# dnj-30 (J domain-containing protein) in Caenorhabditis elegans

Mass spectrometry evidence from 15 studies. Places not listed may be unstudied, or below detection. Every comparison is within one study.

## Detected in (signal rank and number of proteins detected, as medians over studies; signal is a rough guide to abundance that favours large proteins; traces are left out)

gonad: rank 1300 of 2500 (1 study)
young adult: rank 1900 of 5200 (2 studies, 1300 to 2400)
whole organism: rank 1900 of 4500 (5 studies, 1600 to 2100)
whole animal: rank 2300 of 5500 (2 studies, 2100 to 2400)
whole body: rank 2900 of 5100 (5 studies, 1300 to 3200)

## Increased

daf-2(e1370) vs wild type, both at day 15 of adulthood, in whole adult C. elegans worms: 1.6-fold (n=4)